**LSP1 Sphingolipid long chain base-responsive protein LSP1, Saccharomyces cerevisiae [Q12230]**

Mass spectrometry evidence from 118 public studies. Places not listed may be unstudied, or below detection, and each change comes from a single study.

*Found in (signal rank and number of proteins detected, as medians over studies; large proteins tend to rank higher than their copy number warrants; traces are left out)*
- colonies | #76 of 2500 (1 study)
- meiotic cells | #84 of 2600 (1 study)
- cultured cells | #230 of 2800 (95 studies, middle half 150 to 330)
- yeast bread (Triticum aestivum with Saccharomyces cerevisiae) | #220 of 1400 (1 study)

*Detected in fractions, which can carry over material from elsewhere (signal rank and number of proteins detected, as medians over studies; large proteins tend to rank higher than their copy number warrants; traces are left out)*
- cultured cells, mitochondria | #77 of 2000 (6 studies, 31 to 220)
- cultured cells, vacuoles | #80 of 1600 (4 studies, 55 to 140)
- cultured cells, 1,000 g pellet | #210 of 3900 (1 study)
- cultured cells, soluble fraction | #200 of 2700 (3 studies, 180 to 240)
- cultured cells, insoluble fraction | #220 of 3000 (2 studies, 200 to 240)
- cultured cells, 3,000 g pellet | #260 of 3900 (1 study)
- cultured cells, 6,000 g pellet | #270 of 4000 (1 study)
- cultured cells, chromatin | #340 of 4300 (2 studies, 140 to 540)
- cultured cells, crude membranes | #320 of 3500 (1 study)
- cultured cells, 12,000 g pellet | #360 of 3600 (1 study)
- cultured cells, pellet fraction (high molecular weight complexes) | #180 of 830 (1 study)
- cultured cells, vacuolar membrane | #400 of 2600 (1 study)
- cultured cells, nucleus | #500 of 3400 (2 studies, 480 to 520)
- cultured cells, ER membranes, Rtn1 immunoisolation | #470 of 1600 (1 study)
- cultured cells, 24,000 g pellet | #880 of 3400 (1 study)

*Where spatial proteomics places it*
- plasma membrane (UniProt gives cytoplasm and cell cortex) | yeast cells

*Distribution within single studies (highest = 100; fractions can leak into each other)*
- fractions of cultured cells: ER membranes, Rtn1 immunoisolation 100, whole 94, crude membranes 85, carbonate-washed membranes 20
- fractions of cultured cells: 100 kDa filter retentate 100, 50 kDa filter retentate 28, 30 kDa filter retentate 11
- fractions of cultured cells: 1,000 g pellet 100, 3,000 g pellet 89, 6,000 g pellet 57, 12,000 g pellet 29, down to 78,000 g pellet 1

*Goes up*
- Saccharomyces cerevisiae cells in culture, treated with bortezomib | heat stress 37 °C for 30 min vs 25 °C, both with bortezomib | 1.6-fold (n=3)
- diploid SK1 budding yeast cells | 10 h vs 0 h in sporulation medium | 1.7-fold (n=3)
- formaldehyde cross-linked total lysate (low-speed clarified) of Saccharomyces cerevisiae cells expressing Myc-tagged Tpk3 | heat stress (39 C) vs unstressed | 1.6-fold (n=3)
- Saccharomyces cerevisiae BY4741 cells | 2 h glycerol at 37°C vs glucose, wild type | 1.7-fold (n=4)
- Saccharomyces cerevisiae cells | ethanol vs glucose as carbon source, wild type | 1.8-fold (n=4)

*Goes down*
- Saccharomyces cerevisiae yeast cells in beer fermentation | 24 h vs start of fermentation | 3-fold (n=2)
- soluble fraction of Saccharomyces cerevisiae cultures | 46 °C for 30 min vs 25 °C | 1.9-fold (n=3)
- Saccharomyces cerevisiae bioethanol strain Ethanol Red grown in anaerobic glucose-limited chemostats | 12 °C vs 30 °C | 1.8-fold (n=3)
- Saccharomyces cerevisiae cells | Hsf1 depletion with Msn2/Msn4 deletion vs wild type, at 37 °C for 60 min | 2.3-fold (n=3)
- Saccharomyces cerevisiae cells | Hsf1 depletion with Msn2/Msn4 deletion vs wild type, at 42 °C for 60 min | 1.9-fold (n=3)
- Saccharomyces cerevisiae anchor-away strain cells | Hsf1 depletion with Msn2/Msn4 deletion vs control strain, at 25 °C | 2-fold (n=3)
- Saccharomyces cerevisiae anchor-away strain cells | Hsf1 depletion with Msn2/Msn4 deletion vs control strain, at 37 °C for 30 min | 3.2-fold (n=3)
- Saccharomyces cerevisiae anchor-away strain cells | Hsf1 depletion with Msn2/Msn4 deletion vs control strain, at 42 °C for 30 min | 1.7-fold (n=3)
- Saccharomyces cerevisiae cells | 2 h recovery vs YPE growth, wild type | 1.8-fold (n=3)
- Saccharomyces cerevisiae W303-derived yeast cells | atg13 deletion vs wild type, both under nitrogen starvation | 1.5-fold (n=3)
- Saccharomyces cerevisiae W303-derived yeast cells | atg13 pho81 double deletion vs wild type, both under nitrogen starvation | 1.7-fold (n=3)
- mitochondria isolated from Saccharomyces cerevisiae YPH499 cells | 37 °C vs 23 °C in wild type | 2.4-fold (n=4)

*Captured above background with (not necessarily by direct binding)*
- Xrn1-TAP affinity purifications from Saccharomyces cerevisiae (BY4741 background) vs total cell extracts of Saccharomyces cerevisiae Xrn1-TAP strain (BY4741 background) | Xrn1-TAP eluate vs total cell extract, post-diauxic shift | 12-fold (n=3)

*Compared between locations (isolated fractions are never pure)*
- high-speed sedimentation fractions of cross-linked lysate of Saccharomyces cerevisiae cells expressing Myc-tagged Tpk3 | pellet vs supernatant fraction, unstressed | 4.6-fold higher (n=3)
- Saccharomyces cerevisiae cells expressing Elo3 bait grown in SCD complete medium | Elo3-isolated ER membranes vs whole cell lysate | 3.7-fold lower (n=3)
- Saccharomyces cerevisiae cells expressing Rtn1 bait grown in SCD complete medium | Rtn1-isolated ER membranes vs whole cell lysate | 5.9-fold lower (n=3)

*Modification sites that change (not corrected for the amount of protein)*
- S30 phosphorylation (Q12230): Saccharomyces cerevisiae cells grown in SD medium | 8 days of starvation vs exponential growth, both untreated | quantified only in day 8 untreated (n=3)
- S37 phosphorylation (Q12230): Saccharomyces cerevisiae cells grown in SD medium | 8 days of starvation vs exponential growth, both untreated | quantified only in day 8 untreated (n=3)
- S37 phosphorylation (Q12230): Saccharomyces cerevisiae BY4741 cells | starvation vs exponential growth | 12-fold higher (n=2)
- S41 phosphorylation (Q12230): Saccharomyces cerevisiae cells grown in SD medium | 8 days of starvation vs exponential growth, both untreated | quantified only in day 8 untreated (n=3)
- S41 phosphorylation (Q12230): Saccharomyces cerevisiae BY4741 cells | starvation vs exponential growth | 6.8-fold higher (n=2)
- S59 phosphorylation (Q12230): Saccharomyces cerevisiae cells grown in SD medium | 8 days of starvation vs exponential growth, both untreated | 3.4-fold higher (n=3)
- S59 phosphorylation (Q12230): Saccharomyces cerevisiae cells grown in SD medium | heat shock vs exponential growth, both untreated | 4.9-fold higher (n=3)
- S6 phosphorylation (Q12230): Saccharomyces cerevisiae wild-type cells grown in synthetic dextrose complete medium | nitrogen starvation vs exponential growth, wild type | 2-fold higher (n=6)
- T233 phosphorylation (Q12230): Saccharomyces cerevisiae cells grown in synthetic dextrose complete medium | rim15 deletion vs wild type, both treated with rapamycin for 1 h | 2.4-fold higher (n=3)